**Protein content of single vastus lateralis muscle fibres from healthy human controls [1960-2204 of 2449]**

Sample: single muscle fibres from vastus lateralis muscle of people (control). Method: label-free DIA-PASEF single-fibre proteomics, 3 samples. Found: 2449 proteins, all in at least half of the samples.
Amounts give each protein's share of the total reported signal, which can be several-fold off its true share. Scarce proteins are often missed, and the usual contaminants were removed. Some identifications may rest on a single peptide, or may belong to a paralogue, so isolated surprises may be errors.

Coatomer subunit epsilon (COPE) [O14579]: 14 ppm; Translocon-associated protein subunit alpha (SSR1) [P43307]: 14 ppm; Large ribosomal subunit protein mL50 (MRPL50) [Q8N5N7]: 14 ppm; COP9 signalosome complex subunit 6 (COPS6) [Q7L5N1]: 14 ppm; Methionine--tRNA ligase, cytoplasmic (MARS1) [P56192]: 14 ppm; Splicing factor 3B subunit 6 (SF3B6) [Q9Y3B4]: 14 ppm; Mitochondrial pyruvate carrier 2 (MPC2) [O95563]: 14 ppm; HLA class I histocompatibility antigen, C alpha chain (HLA-C) [P10321]: 14 ppm; Lymphocyte function-associated antigen 3 (CD58) [P19256]: 14 ppm; Dual specificity tyrosine-phosphorylation-regulated kinase 1A (DYRK1A) [Q13627]: 14 ppm; Ras-related protein Rap-2b (RAP2B) [P61225]: 14 ppm.
Small ribosomal subunit protein mS29 (DAP3) [P51398]: 14 ppm; Sorting nexin-9 (SNX9) [Q9Y5X1]: 14 ppm; ATP-dependent RNA helicase DDX3Y (DDX3Y) [O15523]: 14 ppm; Protein Dr1 (DR1) [Q01658]: 14 ppm; Proteasome subunit beta type-5 (PSMB5) [P28074]: 13 ppm; Ubiquinone biosynthesis monooxygenase COQ6, mitochondrial (COQ6) [Q9Y2Z9]: 13 ppm; Sodium/potassium-transporting ATPase subunit beta-3 (ATP1B3) [P54709]: 13 ppm; Peptidyl-prolyl cis-trans isomerase FKBP4 (FKBP4) [Q02790]: 13 ppm; Acidic leucine-rich nuclear phosphoprotein 32 family member B (ANP32B) [Q92688]: 13 ppm; Nucleobindin-1 (NUCB1) [Q02818]: 13 ppm; Holocytochrome c-type synthase (HCCS) [P53701]: 13 ppm.
Macrophage-capping protein (CAPG) [P40121]: 13 ppm; GTPase IMAP family member 1 (GIMAP1) [Q8WWP7]: 13 ppm; Eukaryotic translation initiation factor 4 gamma 2 (EIF4G2) [P78344]: 13 ppm; Atlastin-2 (ATL2) [Q8NHH9]: 13 ppm; Protein LSM14 homolog B (LSM14B) [Q9BX40]: 13 ppm; Carnosine synthase 1 (CARNS1) [A5YM72]: 13 ppm; Eukaryotic elongation factor 2 kinase (EEF2K) [O00418]: 13 ppm; Ubiquitin-like modifier-activating enzyme 6 (UBA6) [A0AVT1]: 13 ppm; Vacuolar protein sorting-associated protein 28 homolog (VPS28) [Q9UK41]: 13 ppm; Myosin light chain 5 (MYL5) [Q02045]: 13 ppm; Myelin basic protein (MBP) [P02686]: 13 ppm.
GMP synthase [glutamine-hydrolyzing] (GMPS) [P49915]: 13 ppm; COP9 signalosome complex subunit 3 (COPS3) [Q9UNS2]: 13 ppm; Beta-parvin (PARVB) [Q9HBI1]: 13 ppm; Dolichyl-diphosphooligosaccharide--protein glycosyltransferase subunit DAD1 (DAD1) [P61803]: 13 ppm; Small ribosomal subunit protein uS17 (RPS11) [P62280]: 13 ppm, found in 2 of 3; Secernin-2 (SCRN2) [Q96FV2]: 13 ppm; Alpha-mannosidase 2C1 (MAN2C1) [Q9NTJ4]: 13 ppm; Destrin (DSTN) [P60981]: 13 ppm; Stromal membrane-associated protein 1 (SMAP1) [Q8IYB5]: 13 ppm; Leucine-rich repeat-containing protein 59 (LRRC59) [Q96AG4]: 13 ppm; Vitamin K epoxide reductase complex subunit 1 (VKORC1) [Q9BQB6]: 13 ppm.
Leucine-rich repeat flightless-interacting protein 1 (LRRFIP1) [Q32MZ4]: 13 ppm; Mitochondrial import receptor subunit TOM40 homolog (TOMM40) [O96008]: 13 ppm; Collagen alpha-1(XVIII) chain (COL18A1) [P39060]: 13 ppm; Leucine-rich repeat-containing protein 57 (LRRC57) [Q8N9N7]: 13 ppm; 182 kDa tankyrase-1-binding protein (TNKS1BP1) [Q9C0C2]: 13 ppm; DNA-dependent protein kinase catalytic subunit (PRKDC) [P78527]: 13 ppm; BOS complex subunit NOMO3 (NOMO3) [P69849]: 13 ppm; Small ribosomal subunit protein uS12 (RPS23) [P62266]: 13 ppm; Alpha-hemoglobin-stabilizing protein (AHSP) [Q9NZD4]: 13 ppm; tRNA 2'-phosphotransferase 1 (TRPT1) [Q86TN4]: 13 ppm; HLA class II histocompatibility antigen, DP alpha 1 chain (HLA-DPA1) [P20036]: 13 ppm.
Eukaryotic peptide chain release factor GTP-binding subunit ERF3A (GSPT1) [P15170]: 13 ppm; Junction plakoglobin (JUP) [P14923]: 12 ppm; NADH dehydrogenase [ubiquinone] flavoprotein 3, mitochondrial (NDUFV3) [P56181]: 12 ppm, found in 2 of 3; Centromere protein V (CENPV) [Q7Z7K6]: 12 ppm; Complement component C9 (C9) [P02748]: 12 ppm; ADP-ribosyl cyclase/cyclic ADP-ribose hydrolase 2 (BST1) [Q10588]: 12 ppm; Mitochondrial import receptor subunit TOM6 homolog (TOMM6) [Q96B49]: 12 ppm; SH3 and cysteine-rich domain-containing protein 3 (STAC3) [Q96MF2]: 12 ppm; Transcription elongation factor A protein 3 (TCEA3) [O75764]: 12 ppm; Platelet endothelial cell adhesion molecule (PECAM1) [P16284]: 12 ppm; Ubiquitin domain-containing protein UBFD1 (UBFD1) [O14562]: 12 ppm.
Aldo-keto reductase family 1 member C3 (AKR1C3) [P42330]: 12 ppm; Golgi apparatus protein 1 (GLG1) [Q92896]: 12 ppm; Pirin (PIR) [O00625]: 12 ppm; Evolutionarily conserved signaling intermediate in Toll pathway, mitochondrial (ECSIT) [Q9BQ95]: 12 ppm; WD repeat-containing protein 44 (WDR44) [Q5JSH3]: 12 ppm; Serine/threonine-protein kinase A-Raf (ARAF) [P10398]: 12 ppm; Dolichyl-diphosphooligosaccharide--protein glycosyltransferase subunit TMEM258 (TMEM258) [P61165]: 12 ppm; Septin-10 (SEPTIN10) [Q9P0V9]: 12 ppm; RWD domain-containing protein 4 (RWDD4) [Q6NW29]: 12 ppm; Plasma membrane calcium-transporting ATPase 4 (ATP2B4) [P23634]: 12 ppm; ATP-dependent RNA helicase A (DHX9) [Q08211]: 12 ppm.
Laminin subunit alpha-5 (LAMA5) [O15230]: 12 ppm; Atlastin-3 (ATL3) [Q6DD88]: 12 ppm; Small ribosomal subunit protein eS24 (RPS24) [P62847]: 12 ppm; Mannose-P-dolichol utilization defect 1 protein (MPDU1) [O75352]: 12 ppm; EF-hand domain-containing protein D2 (EFHD2) [Q96C19]: 12 ppm; Diablo IAP-binding mitochondrial protein (DIABLO) [Q9NR28]: 12 ppm; Rab GTPase-binding effector protein 1 (RABEP1) [Q15276]: 12 ppm; Tissue alpha-L-fucosidase (FUCA1) [P04066]: 12 ppm; Apolipoprotein C-III (APOC3) [P02656]: 12 ppm; Smoothelin (SMTN) [P53814]: 12 ppm; Cysteine--tRNA ligase, cytoplasmic (CARS1) [P49589]: 12 ppm.
Flotillin-1 (FLOT1) [O75955]: 12 ppm; Ribosome maturation protein SBDS (SBDS) [Q9Y3A5]: 12 ppm; COP9 signalosome complex subunit 2 (COPS2) [P61201]: 12 ppm; Fibulin-5 (FBLN5) [Q9UBX5]: 12 ppm; FAS-associated factor 1 (FAF1) [Q9UNN5]: 12 ppm; Ubiquitin-conjugating enzyme E2 L3 (UBE2L3) [P68036]: 12 ppm; Ubiquitin carboxyl-terminal hydrolase 13 (USP13) [Q92995]: 12 ppm; Ataxin-10 (ATXN10) [Q9UBB4]: 12 ppm; Small ribosomal subunit protein bS6m (MRPS6) [P82932]: 12 ppm; Signal peptidase complex subunit 2 (SPCS2) [Q15005]: 12 ppm; Transcription termination factor 3, mitochondrial (MTERF3) [Q96E29]: 12 ppm.
Ubiquitin carboxyl-terminal hydrolase isozyme L5 (UCHL5) [Q9Y5K5]: 12 ppm; Chromobox protein homolog 3 (CBX3) [Q13185]: 12 ppm; Zinc finger CCCH domain-containing protein 15 (ZC3H15) [Q8WU90]: 12 ppm; Rho GTPase-activating protein 10 (ARHGAP10) [A1A4S6]: 12 ppm; Splicing factor 3B subunit 3 (SF3B3) [Q15393]: 12 ppm; Heme-binding protein 1 (HEBP1) [Q9NRV9]: 11 ppm; Vigilin (HDLBP) [Q00341]: 11 ppm; Histidine-rich glycoprotein (HRG) [P04196]: 11 ppm; Heterochromatin protein 1-binding protein 3 (HP1BP3) [Q5SSJ5]: 11 ppm; Prefoldin subunit 4 (PFDN4) [Q9NQP4]: 11 ppm; Serine/threonine-protein phosphatase 2A 55 kDa regulatory subunit B alpha isoform (PPP2R2A) [P63151]: 11 ppm.
Cation-independent mannose-6-phosphate receptor (IGF2R) [P11717]: 11 ppm; Septin-7 (SEPTIN7) [Q16181]: 11 ppm; DnaJ homolog subfamily C member 7 (DNAJC7) [Q99615]: 11 ppm; Bis(5'-nucleosyl)-tetraphosphatase [asymmetrical] (NUDT2) [P50583]: 11 ppm; Mitochondrial import receptor subunit TOM22 homolog (TOMM22) [Q9NS69]: 11 ppm; Coatomer subunit beta (COPB1) [P53618]: 11 ppm; Twinfilin-2 (TWF2) [Q6IBS0]: 11 ppm; Reticulocalbin-3 (RCN3) [Q96D15]: 11 ppm; Adipogenesis regulatory factor (ADIRF) [Q15847]: 11 ppm; NAD-dependent protein deacylase sirtuin-5, mitochondrial (SIRT5) [Q9NXA8]: 11 ppm; Guanine nucleotide-exchange factor SEC12 (PREB) [Q9HCU5]: 11 ppm.
Acetyl-CoA carboxylase 2 (ACACB) [O00763]: 11 ppm; Palmitoyl-protein thioesterase 1 (PPT1) [P50897]: 11 ppm; CDGSH iron-sulfur domain-containing protein 2 (CISD2) [Q8N5K1]: 11 ppm; Multifunctional methyltransferase subunit TRM112-like protein (TRMT112) [Q9UI30]: 11 ppm; SEC23-interacting protein (SEC23IP) [Q9Y6Y8]: 11 ppm; ADP-ribosyl cyclase/cyclic ADP-ribose hydrolase 1 (CD38) [P28907]: 11 ppm; Death domain-containing protein CRADD (CRADD) [P78560]: 11 ppm; 5'-AMP-activated protein kinase subunit gamma-1 (PRKAG1) [P54619]: 11 ppm; Sorting nexin-6 (SNX6) [Q9UNH7]: 11 ppm; Fatty-acid amide hydrolase 1 (FAAH) [O00519]: 11 ppm; Transcriptional regulator QRICH1 (QRICH1) [Q2TAL8]: 11 ppm.
Macrophage mannose receptor 1 (MRC1) [P22897]: 11 ppm; Splicing factor, proline- and glutamine-rich (SFPQ) [P23246]: 11 ppm; Large ribosomal subunit protein P1 (RPLP1) [P05386]: 11 ppm; E3 ubiquitin-protein ligase HUWE1 (HUWE1) [Q7Z6Z7]: 11 ppm; Proteasome subunit alpha type-2 (PSMA2) [P25787]: 11 ppm; CB1 cannabinoid receptor-interacting protein 1 (CNRIP1) [Q96F85]: 11 ppm, found in 2 of 3; Cell surface glycoprotein MUC18 (MCAM) [P43121]: 11 ppm; Agrin (AGRN) [O00468]: 11 ppm; Uncharacterized protein KIAA1671 (KIAA1671) [Q9BY89]: 11 ppm; Actin, cytoplasmic 2 (ACTG1) [P63261]: 11 ppm; Malonyl-CoA decarboxylase, mitochondrial (MLYCD) [O95822]: 11 ppm.
Cathepsin Z (CTSZ) [Q9UBR2]: 11 ppm; Pre-mRNA-splicing factor SYF1 (XAB2) [Q9HCS7]: 11 ppm; Histone H1.10 (H1-10) [Q92522]: 11 ppm; Surfeit locus protein 1 (SURF1) [Q15526]: 11 ppm; Chromobox protein homolog 1 (CBX1) [P83916]: 11 ppm; SPARC (SPARC) [P09486]: 11 ppm; SH3 domain-binding glutamic acid-rich-like protein 3 (SH3BGRL3) [Q9H299]: 11 ppm; Bis(5'-adenosyl)-triphosphatase (FHIT) [P49789]: 11 ppm; E3 ubiquitin-protein ligase TRIM21 (TRIM21) [P19474]: 11 ppm; Beta-centractin (ACTR1B) [P42025]: 11 ppm; Small ribosomal subunit protein mS25 (MRPS25) [P82663]: 11 ppm.
Tyrosine-protein kinase CSK (CSK) [P41240]: 11 ppm; Protein Hikeshi (HIKESHI) [Q53FT3]: 11 ppm; Mitochondrial intermembrane space import and assembly protein 40 (CHCHD4) [Q8N4Q1]: 11 ppm; Ubiquitin-like protein 7 (UBL7) [Q96S82]: 11 ppm; Focal adhesion kinase 1 (PTK2) [Q05397]: 11 ppm; Eukaryotic translation initiation factor 4E (EIF4E) [P06730]: 11 ppm; Immunoglobulin heavy variable 3-49 (IGHV3-49) [A0A0A0MS15]: 11 ppm; Immunoglobulin heavy constant gamma 3 (IGHG3) [P01860]: 11 ppm; Programmed cell death protein 6 (PDCD6) [O75340]: 11 ppm; Tyrosine-protein phosphatase non-receptor type 11 (PTPN11) [Q06124]: 11 ppm; Protein transport protein Sec23A (SEC23A) [Q15436]: 11 ppm.
Ras-related protein R-Ras2 (RRAS2) [P62070]: 11 ppm; Protein 4.1 (EPB41) [P11171]: 10 ppm; EF-hand domain-containing protein D1 (EFHD1) [Q9BUP0]: 10 ppm; Oligosaccharyltransferase complex subunit OSTC (OSTC) [Q9NRP0]: 10 ppm; Heat shock 70 kDa protein 4L (HSPA4L) [O95757]: 10 ppm; Threonine--tRNA ligase 1, cytoplasmic (TARS1) [P26639]: 10 ppm; Myotubularin (MTM1) [Q13496]: 10 ppm; Leucine-rich repeat-containing protein 2 (LRRC2) [Q9BYS8]: 10 ppm; Non-POU domain-containing octamer-binding protein (NONO) [Q15233]: 10 ppm; 26S proteasome non-ATPase regulatory subunit 7 (PSMD7) [P51665]: 10 ppm; 3-oxoacyl-[acyl-carrier-protein] reductase (CBR4) [Q8N4T8]: 10 ppm.
Ubiquitin carboxyl-terminal hydrolase 10 (USP10) [Q14694]: 10 ppm; Putative protein-lysine deacylase ABHD14B (ABHD14B) [Q96IU4]: 10 ppm; Insulin-like growth factor-binding protein 7 (IGFBP7) [Q16270]: 10 ppm; Jupiter microtubule associated homolog 2 (JPT2) [Q9H910]: 10 ppm; Cullin-2 (CUL2) [Q13617]: 10 ppm; RNA 3'-terminal phosphate cyclase (RTCA) [O00442]: 10 ppm; Thiopurine S-methyltransferase (TPMT) [P51580]: 10 ppm; Staphylococcal nuclease domain-containing protein 1 (SND1) [Q7KZF4]: 10 ppm; Protein Niban 2 (NIBAN2) [Q96TA1]: 10 ppm; Ubiquitin-like domain-containing CTD phosphatase 1 (UBLCP1) [Q8WVY7]: 10 ppm; 6-phosphofructo-2-kinase/fructose-2,6-bisphosphatase 1 (PFKFB1) [P16118]: 10 ppm.
Chloride intracellular channel protein 1 (CLIC1) [O00299]: 10 ppm; Protein phosphatase 1 regulatory subunit 27 (PPP1R27) [Q86WC6]: 10 ppm; Protein DEK (DEK) [P35659]: 10 ppm; NADH-ubiquinone oxidoreductase chain 3 (MT-ND3) [P03897]: 10 ppm; V-type proton ATPase subunit G 1 (ATP6V1G1) [O75348]: 10 ppm, found in 2 of 3; Integrin alpha-7 (ITGA7) [Q13683]: 10 ppm; Protein diaphanous homolog 1 (DIAPH1) [O60610]: 9.9 ppm; Stomatin (STOM) [P27105]: 9.9 ppm; Hexokinase-2 (HK2) [P52789]: 9.9 ppm; Peptidyl-tRNA hydrolase 2, mitochondrial (PTRH2) [Q9Y3E5]: 9.9 ppm; Uncharacterized protein C4orf54 (C4orf54) [D6RIA3]: 9.9 ppm.
U1 small nuclear ribonucleoprotein C (SNRPC) [P09234]: 9.9 ppm; RILP-like protein 1 (RILPL1) [Q5EBL4]: 9.9 ppm; U5 small nuclear ribonucleoprotein 200 kDa helicase (SNRNP200) [O75643]: 9.9 ppm; Tyrosine--tRNA ligase, mitochondrial (YARS2) [Q9Y2Z4]: 9.9 ppm; Ubiquitin-conjugating enzyme E2 H (UBE2H) [P62256]: 9.9 ppm; Secernin-1 (SCRN1) [Q12765]: 9.8 ppm; Ribosome biogenesis regulatory protein homolog (RRS1) [Q15050]: 9.8 ppm; GTPase IMAP family member 7 (GIMAP7) [Q8NHV1]: 9.8 ppm; Nuclear pore complex protein Nup155 (NUP155) [O75694]: 9.8 ppm; Inositol polyphosphate 1-phosphatase (INPP1) [P49441]: 9.8 ppm; BCL2/adenovirus E1B 19 kDa protein-interacting protein 3 (BNIP3) [Q12983]: 9.8 ppm.
Mannose-1-phosphate guanylyltransferase catalytic subunit beta (GMPPB) [Q9Y5P6]: 9.7 ppm; Iron-sulfur clusters transporter ABCB7, mitochondrial (ABCB7) [O75027]: 9.7 ppm; Protein phosphatase 1B (PPM1B) [O75688]: 9.7 ppm; Ras-related protein Rab-5C (RAB5C) [P51148]: 9.7 ppm, found in 2 of 3; Selenoprotein F (SELENOF) [O60613]: 9.6 ppm; Deoxyribose-phosphate aldolase (DERA) [Q9Y315]: 9.6 ppm; Rho GTPase-activating protein 1 (ARHGAP1) [Q07960]: 9.6 ppm; Cytochrome c oxidase assembly protein COX20, mitochondrial (COX20) [Q5RI15]: 9.6 ppm; High mobility group protein B2 (HMGB2) [P26583]: 9.6 ppm; Plasma membrane calcium-transporting ATPase 2 (ATP2B2) [Q01814]: 9.6 ppm; N-acetylmuramoyl-L-alanine amidase (PGLYRP2) [Q96PD5]: 9.6 ppm.
Large ribosomal subunit protein eL20 (RPL18A) [Q02543]: 9.6 ppm; Serine/arginine-rich splicing factor 3 (SRSF3) [P84103]: 9.6 ppm; Prolyl 4-hydroxylase subunit alpha-1 (P4HA1) [P13674]: 9.6 ppm; Sorting nexin-18 (SNX18) [Q96RF0]: 9.6 ppm; AP-4 complex subunit sigma-1 (AP4S1) [Q9Y587]: 9.6 ppm; Coagulation factor IX (F9) [P00740]: 9.5 ppm; Very-long-chain 3-oxoacyl-CoA reductase (HSD17B12) [Q53GQ0]: 9.5 ppm; Integrin alpha-6 (ITGA6) [P23229]: 9.5 ppm; Ragulator complex protein LAMTOR5 (LAMTOR5) [O43504]: 9.5 ppm; Serine/arginine-rich splicing factor 5 (SRSF5) [Q13243]: 9.5 ppm; Mannose-6-phosphate isomerase (MPI) [P34949]: 9.4 ppm.
Nucleolar protein 6 (NOL6) [Q9H6R4]: 9.4 ppm; MOCS2: 9.4 ppm; Small ribosomal subunit protein uS9m (MRPS9) [P82933]: 9.3 ppm; ER membrane protein complex subunit 2 (EMC2) [Q15006]: 9.3 ppm; MOB kinase activator 1B (MOB1B) [Q7L9L4]: 9.2 ppm; SPARC-like protein 1 (SPARCL1) [Q14515]: 9.2 ppm; 5-oxoprolinase (OPLAH) [O14841]: 9.2 ppm; Methylthioribulose-1-phosphate dehydratase (APIP) [Q96GX9]: 9.2 ppm; E3 SUMO-protein ligase RanBP2 (RANBP2) [P49792]: 9.2 ppm; ATP synthase mitochondrial F1 complex assembly factor 1 (ATPAF1) [Q5TC12]: 9.2 ppm; Solute carrier family 2, facilitated glucose transporter member 4 (SLC2A4) [P14672]: 9.2 ppm.
Signal transducer and activator of transcription 3 (STAT3) [P40763]: 9.1 ppm; Thioredoxin domain-containing protein 5 (TXNDC5) [Q8NBS9]: 9.1 ppm; Constitutive coactivator of PPAR-gamma-like protein 1 (FAM120A) [Q9NZB2]: 9.1 ppm.